Title: JEQ12_000786 Histone H4, Ovis aries [A0A836CVN3]

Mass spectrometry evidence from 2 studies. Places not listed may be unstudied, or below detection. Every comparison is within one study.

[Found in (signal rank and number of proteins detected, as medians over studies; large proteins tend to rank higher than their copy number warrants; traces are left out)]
  sperm | #360 of 580 (1 study)

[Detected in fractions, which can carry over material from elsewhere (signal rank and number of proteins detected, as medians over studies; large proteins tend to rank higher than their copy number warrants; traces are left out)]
  amniotic epithelial cells, microvesicle-depleted culture medium | #190 of 2100 (1 study)
  amniotic epithelial cells, culture medium | #210 of 2400 (1 study)